Title: Very polar metabolites in mouse Ift88-knockout kidney cells re-expressing Ift88 (HILIC)

These mouse kidney cells lack endogenous Ift88, an intraflagellar transport protein required for cilium assembly, but have had wild-type Ift88 restored. The HILIC negative-ion panel targets sugars, sugar acids, nucleotide sugars and small organic acids.

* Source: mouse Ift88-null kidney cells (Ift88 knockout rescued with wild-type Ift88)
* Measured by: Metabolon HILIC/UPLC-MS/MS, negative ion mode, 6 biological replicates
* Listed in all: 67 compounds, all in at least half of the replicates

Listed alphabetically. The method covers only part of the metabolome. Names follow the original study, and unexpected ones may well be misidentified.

Name	Seen in
2,3-Dihydroxybutyric acid	6/6
2-O-Methylascorbic acid	6/6
2-Oxoglutaric acid	6/6
3-Hydroxy-3-methylglutaric acid	6/6
3-Hydroxyisobutyric acid	6/6
3-Methylglutaconic acid	6/6
Allantoin	6/6
alpha-Ketoglutaramate (tentative)	6/6
Arabitol or Xylitol	6/6
CDP-choline	6/6
CDP-ethanolamine	6/6
Cholesterol sulfate	6/6
CMP-N-acetylneuraminic acid	6/6
Cysteic acid	6/6
Dihydroorotic acid	6/6
Erythritol	6/6
Erythronic acid (tentative)	6/6
Ethylmalonic acid	6/6
Fructose	6/6
Fumaric acid	6/6
Galactonic acid	6/6
Glucose	6/6
Glucuronic acid	6/6
Glutaric acid	6/6
Glyceric acid	6/6
Glycerophosphoglycerol	6/6
Glycerophosphoinositol (tentative)	6/6
Gulonic acid (tentative)	6/6
Inositol 1-phosphate	6/6
Lactic acid	6/6
LPC 16:1 (tentative)	6/6
LPC 18:1	6/6
LPE 18:1	6/6
LPI 18:1	6/6
Lyxonic acid	6/6
Maleic acid	5/6
Maltose	6/6
Mannitol or Sorbitol	6/6
Mannonic acid (tentative)	6/6
Mannose	6/6
Methylmalonic acid	6/6
Methylsuccinic acid	6/6
myo-Inositol	6/6
N-Acetylglucosamine 1-phosphate	6/6
N-Acetylglucosamine 6-phosphate	6/6
N-Acetylneuraminic acid	6/6
N-Acetylserine	6/6
N-Acetyltaurine	6/6
Orotic acid	6/6
Orotidine	6/6
PG 16:0_18:1	6/6
PG 18:0/18:1	6/6
PG 18:1_18:1	6/6
Phosphocreatine	6/6
PI 18:1_18:1	6/6
Pyruvic acid	6/6
Ribitol	6/6
Ribonic acid	6/6
Ribose	6/6
S-Sulfocysteine	6/6
Sedoheptulose	6/6
Succinic acid	6/6
Threonic acid	6/6
UDP-galactose	6/6
UDP-glucose	6/6
UDP-N-acetylglucosamine or UDP-N-acetylgalactosamine	6/6
Valylglycine	6/6

Glycolytic and cycle intermediates (pyruvate, lactate, 2-oxoglutarate, succinate, fumarate) appear alongside nucleotide sugars and CDP-linked phospholipid precursors. Orotate, dihydroorotate and orotidine mark de novo pyrimidine synthesis, and several phosphatidylglycerols were also captured by this method.